Leaf proteome of uninfested Oryza sativa cv. Nipponbare rice plants (rows 1–168 of 506)

Leaves were collected from greenhouse-grown Nipponbare rice plants at the vegetative stage that had been kept away from the rice leaf mite Schizotetranychus oryzae. They serve as the uninfested control in a study of Nipponbare, which the authors describe as mite-tolerant. Proteins were measured by label-free data-independent mass spectrometry.

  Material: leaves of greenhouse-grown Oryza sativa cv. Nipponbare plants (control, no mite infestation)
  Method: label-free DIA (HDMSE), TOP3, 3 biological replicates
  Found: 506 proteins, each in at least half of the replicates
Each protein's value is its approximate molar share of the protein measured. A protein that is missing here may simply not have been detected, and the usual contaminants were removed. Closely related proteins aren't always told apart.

| rank | gene name | description | abundance (ppm) |
| --- | --- | --- | --- |
| 1 | rbcL | Ribulose bisphosphate carboxylase large chain | 42000 |
| 2 | RCA | Ribulose bisphosphate carboxylase/oxygenase activase, chloroplastic | 31000 |
| 3 | RBCS | Ribulose bisphosphate carboxylase small chain | 29000 |
| 4 | Os01g0501800 | Os01g0501800 protein | 19000 |
| 5 | Os01g0639900 | Carbonic anhydrase | 19000 |
| 6 | atpB | ATP synthase subunit beta, chloroplastic | 19000 |
| 7 | Os01g0899425 | Os01g0899425 protein | 19000 |
| 8 | Os04g0459500 | Glyceraldehyde-3-phosphate dehydrogenase | 16000 |
| 9 | Os07g0544800 | Oxygen-evolving enhancer protein 3, chloroplastic | 15000 |
| 10 | Os08g0560900 | Chloroplast photosystem I reaction center subunit II-like protein | 13000 |
| 11 | Os06g0133800 | Os06g0133800 protein | 13000 |
| 12 | Os07g0141400 | Os07g0141400 protein | 12000 |
| 13 | LOC_Os11g13890 | Chlorophyll a-b binding protein, chloroplastic | 11000 |
| 14 | Os05g0496200 | Phosphoglycerate kinase | 11000 |
| 15 | Os02g0197600 | Chlorophyll a-b binding protein, chloroplastic | 10000 |
| 16 | GLN2 | Glutamine synthetase, chloroplastic | 10000 |
| 17 | OJ1528D07.7 | Glyceraldehyde-3-phosphate dehydrogenase | 10000 |
| 18 | BAS1 | 2-Cys peroxiredoxin BAS1, chloroplastic | 10000 |
| 19 | ALDP | Fructose-bisphosphate aldolase, chloroplastic | 9800 |
| 20 | Os02g0698000 | Phosphoribulokinase | 9400 |
| 21 | CAB1R | Chlorophyll a-b binding protein 1, chloroplastic | 9100 |
| 22 | petC | Cytochrome b6-f complex iron-sulfur subunit, chloroplastic | 8400 |
| 23 | Os04g0457000 | Chlorophyll a-b binding protein, chloroplastic | 8200 |
| 24 | GER5 | Germin-like protein 8-14 | 8000 |
| 25 | atpA | ATP synthase subunit alpha, chloroplastic | 7800 |
| 26 | Os02g0121300 | Peptidyl-prolyl cis-trans isomerase | 7600 |
| 27 | Os02g0595700 | Elongation factor Tu | 7600 |
| 28 | Os01g0600900 | Chlorophyll a-b binding protein, chloroplastic | 7000 |
| 29 | ADI1 | Ferredoxin-1, chloroplastic | 6900 |
| 30 | Os07g0562700 | Chlorophyll a-b binding protein, chloroplastic | 6100 |
| 31 | REFA1 | Elongation factor 1-alpha | 5900 |
| 32 | Os07g0176900 | Os07g0176900 protein | 5900 |
| 33 | LOC_Os03g52840 | Serine hydroxymethyltransferase | 5900 |
| 34 | RCABP89 | Chlorophyll a-b binding protein, chloroplastic | 5900 |
| 35 | CATC | Catalase isozyme C | 5800 |
| 36 | Os02g0634500 | ATP-dependent Clp protease proteolytic subunit | 5700 |
| 37 | Os09g0537700 | Drought-induced S-like ribonuclease | 5500 |
| 38 | GAPC1 | Glyceraldehyde-3-phosphate dehydrogenase 1, cytosolic | 5500 |
| 39 | Os04g0234600 | Os04g0234600 protein | 5400 |
| 40 | Os07g0577600 | Chlorophyll a-b binding protein, chloroplastic | 5400 |
| 41 | Os10g0478200 | Malate dehydrogenase, cytoplasmic | 5200 |
| 42 | APX1 | L-ascorbate peroxidase 1, cytosolic | 5100 |
| 43 | LFNR1 | Ferredoxin--NADP reductase, leaf isozyme 1, chloroplastic | 5000 |
| 44 | Os08g0435900 | Chlorophyll a-b binding protein, chloroplastic | 5000 |
| 45 | Os01g0978100 | Cysteine synthase | 5000 |
| 46 | RCABP69 | Chlorophyll a-b binding protein, chloroplastic | 4900 |
| 47 | Os04g0623800 | Aminomethyltransferase | 4700 |
| 48 | Os05g0103200 | Peptidyl-prolyl cis-trans isomerase | 4700 |
| 49 | Os08g0502700 | Os08g0502700 protein | 4700 |
| 50 | psbE | Cytochrome b559 subunit alpha | 4600 |
| 51 | TPI | Triosephosphate isomerase, cytosolic | 4400 |
| 52 | PRXIIE-2 | Peroxiredoxin-2E-2, chloroplastic | 4400 |
| 53 | SODCP | Superoxide dismutase [Cu-Zn], chloroplastic | 4300 |
| 54 | LOC_Os03g56280 | Malate dehydrogenase | 4200 |
| 55 | Os07g0148900 | Os07g0148900 protein | 4200 |
| 56 | Os03g0267300 | Fructose-1,6-bisphosphatase, chloroplastic | 4200 |
| 57 | Os08g0242700 | ACT domain-containing protein DS12, chloroplastic | 4000 |
| 58 | Os06g0608700 | Fructose-bisphosphate aldolase | 4000 |
| 59 | atpE | ATP synthase epsilon chain, chloroplastic | 3900 |
| 60 | Os04g0490800 | OSJNBa0076N16.12 protein | 3800 |
| 61 | Os08g0379400 | Os08g0379400 protein | 3700 |
| 62 | LOC_Os12g23180 | Os12g0420200 protein | 3700 |
| 63 | Act | Actin | 3700 |
| 64 | SUS1 | Sucrose synthase 1 | 3600 |
| 65 | LOC_Os03g17070 | ATP synthase B chain, chloroplast, putative, expressed | 3600 |
| 66 | GDCSH | Glycine cleavage system H protein, mitochondrial | 3600 |
| 67 | RPE | Ribulose-phosphate 3-epimerase, chloroplastic | 3500 |
| 68 | LOC_Os12g08770 | Os12g0189400 protein | 3500 |
| 69 | SAM1 | S-adenosylmethionine synthase 1 | 3500 |
| 70 | GLU | Ferredoxin-dependent glutamate synthase, chloroplastic | 3400 |
| 71 | Os07g0500300 | Chitinase III-like protein | 3400 |
| 72 | GAPC2 | Glyceraldehyde-3-phosphate dehydrogenase 2, cytosolic | 3400 |
| 73 | prx65 | Peroxidase | 3400 |
| 74 | Os05g0574400 | Malate dehydrogenase | 3400 |
| 75 | GLO1 | Glycolate oxidase 1 | 3400 |
| 76 | COMT | Flavone 3'-O-methyltransferase 1 | 3400 |
| 77 | Os06g0668200 | Phosphoglycerate kinase | 3300 |
| 78 | Os01g0962700 | Peroxidase | 3300 |
| 79 | PSAH | Photosystem I reaction center subunit VI, chloroplastic | 3300 |
| 80 | Os07g0108300 | Os07g0108300 protein | 3300 |
| 81 | Os09g0565200 | Os09g0565200 protein | 3300 |
| 82 | Os09g0535000 | Os09g0535000 protein | 3300 |
| 83 | psaC | Photosystem I iron-sulfur center | 3200 |
| 84 | LOC_Os03g56670 | Os03g0778100 protein | 3100 |
| 85 | CATA | Catalase isozyme A | 3100 |
| 86 | dip3 | DIP3 | 3100 |
| 87 | GLYI-11 | Lactoylglutathione lyase | 3000 |
| 88 | LFNR2 | Ferredoxin--NADP reductase, leaf isozyme 2, chloroplastic | 3000 |
| 89 | Os06g0196300 | Peroxiredoxin Q, chloroplastic | 2900 |
| 90 | Os11g0455500 | Adenosylhomocysteinase | 2900 |
| 91 | NDKR | Nucleoside diphosphate kinase 1 | 2900 |
| 92 | APX2 | L-ascorbate peroxidase 2, cytosolic | 2800 |
| 93 | Os06g0611900 | Os06g0611900 protein | 2800 |
| 94 | SAM2 | S-adenosylmethionine synthase 2 | 2800 |
| 95 | LOC_Os12g38170 | Os12g0569500 protein | 2700 |
| 96 | psbH | Photosystem II reaction center protein H | 2700 |
| 97 | FBA3 | Fructose-bisphosphate aldolase 3, cytoplasmic | 2600 |
| 98 | Os12g0244100 | Os12g0244100 protein | 2600 |
| 99 | TRXM | Thioredoxin M5, chloroplastic | 2600 |
| 100 | TUBA | Tubulin alpha-2 chain | 2600 |
| 101 | Os07g0513000 | Os07g0513000 protein | 2600 |
| 102 | ENO1 | Enolase | 2600 |
| 103 | HSP81-2 | Heat shock protein 81-2 | 2500 |
| 104 | PAL | Phenylalanine ammonia-lyase | 2500 |
| 105 | GF14F | 14-3-3-like protein GF14-F | 2500 |
| 106 | UGP | UTP--glucose-1-phosphate uridylyltransferase | 2500 |
| 107 | VDAC2 | Mitochondrial outer membrane protein porin 2 | 2500 |
| 108 | LOC_Os12g03070 | FHA domain containing protein, expressed | 2400 |
| 109 | GLO5 | Glycolate oxidase 5 | 2400 |
| 110 | PETE | Plastocyanin, chloroplastic | 2300 |
| 111 | LOC_Os12g43600 | Glycine-rich RNA-binding protein GRP1A, putative, expressed | 2300 |
| 112 | LOC_Os03g52690 | CBS domain containing protein, expressed | 2300 |
| 113 | Os06g0114000 | Os06g0114000 protein | 2300 |
| 114 | prx16 | Peroxidase | 2300 |
| 115 | LOC_Os12g17910 | 60 kDa chaperonin alpha subunit | 2200 |
| 116 | UXS-3 | Os03g0278000 protein | 2200 |
| 117 | RACK1A | Small ribosomal subunit protein RACK1z | 2100 |
| 118 | SUS3 | Sucrose synthase 3 | 2100 |
| 119 | Os02g0625500 | Os02g0625500 protein | 2100 |
| 120 | FRK2 | Fructokinase-2 | 2100 |
| 121 | Os02g0169300 | Phosphoglycerate kinase | 2100 |
| 122 | RPS27AA | Ubiquitin-ribosomal protein eS31z fusion protein | 2100 |
| 123 | ARF | ADP-ribosylation factor 2 | 2000 |
| 124 | LOC_Os03g04220 | Glutathione S-transferase, N-terminal domain containing protein, expressed | 2000 |
| 125 | LOC_Os03g21560 | Os03g0333400 protein | 2000 |
| 126 | PSBS1 | Photosystem II 22 kDa protein 1, chloroplastic | 1900 |
| 127 | psbA | Photosystem II protein D1 | 1900 |
| 128 | Os12g0624000 | 5-methyltetrahydropteroyltriglutamate--homocysteine methyltransferase 2 | 1900 |
| 129 | GF14C | 14-3-3-like protein GF14-C | 1800 |
| 130 | Os07g0662500 | Elongation factor 1-beta | 1800 |
| 131 | FTSH2 | ATP-dependent zinc metalloprotease FTSH 2, chloroplastic | 1800 |
| 132 | UAM1 | UDP-arabinopyranose mutase 1 | 1800 |
| 133 | P0047B08.9 | Malate dehydrogenase | 1800 |
| 134 | Os01g0964133 | Os01g0964133 protein | 1800 |
| 135 | Os09g0279500 | Os09g0279500 protein | 1700 |
| 136 | DHAR1 | Probable glutathione S-transferase DHAR1, cytosolic | 1700 |
| 137 | LOC_Os03g36750 | HAD-superfamily hydrolase, subfamily IA, variant 3 containing protein, expressed | 1700 |
| 138 | Os01g0720500 | Chlorophyll a-b binding protein, chloroplastic | 1700 |
| 139 | Os08g0557100 | Os08g0557100 protein | 1700 |
| 140 | Os08g0440800 | Glyceraldehyde-3-phosphate dehydrogenase | 1700 |
| 141 | GME-1 | GDP-mannose 3,5-epimerase 1 | 1600 |
| 142 | PRXIIC | Peroxiredoxin-2C | 1600 |
| 143 | Aldh2b | Aldehyde dehydrogenase ALDH2b | 1600 |
| 144 | 60SP0 | Large ribosomal subunit protein uL10 | 1600 |
| 145 | Os08g0231400 | Germin-like protein 8-12 | 1600 |
| 146 | Os09g0481200 | Os09g0481200 protein | 1600 |
| 147 | Os02g0519900 | Elongation factor 2 | 1600 |
| 148 | LOC_Os03g08440 | 40S ribosomal protein SA | 1600 |
| 149 | FRK1 | Fructokinase-1 | 1600 |
| 150 | Os02g0662100 | Os02g0662100 protein | 1500 |
| 151 | Os12g0623900 | 5-methyltetrahydropteroyltriglutamate--homocysteine methyltransferase 1 | 1500 |
| 152 | APX8 | Probable L-ascorbate peroxidase 8, chloroplastic | 1500 |
| 153 | GSTF2 | Probable glutathione S-transferase GSTF2 | 1500 |
| 154 | Os01g0233000 | Salt stress root protein RS1 | 1500 |
| 155 | petA | Cytochrome f | 1500 |
| 156 | Os03g0315800 | Os03g0315800 protein | 1500 |
| 157 | Os02g0750100 | Os02g0750100 protein | 1500 |
| 158 | Os02g0328300 | Os02g0328300 protein | 1500 |
| 159 | LOC_Os11g42550 | Dirigent protein | 1500 |
| 160 | LOC_Os03g04240 | Glutathione S-transferase GSTF15 | 1500 |
| 161 | LOC_Os11g42500 | Dirigent protein | 1500 |
| 162 | CGTb | Glycosyltransferase | 1400 |
| 163 | POX22.3 | Peroxidase 22.3 | 1400 |
| 164 | Os06g0486800 | Formate dehydrogenase 1, mitochondrial | 1400 |
| 165 | Os01g0711400 | Os01g0711400 protein | 1400 |
| 166 | Os08g0366000 | Os08g0366000 protein | 1400 |
| 167 | Os02g0101500 | Os02g0101500 protein | 1400 |
| 168 | TUBB1 | Tubulin beta-1 chain | 1400 |

The most abundant proteins are those of photosynthesis and carbon fixation: both Rubisco subunits, Rubisco activase, carbonic anhydrase, chloroplast ATP synthase and several chlorophyll a-b binding proteins. Photorespiratory enzymes such as serine hydroxymethyltransferase and aminomethyltransferase, along with chloroplast antioxidants like 2-Cys peroxiredoxin BAS1, also rank high, as expected for a mature green leaf.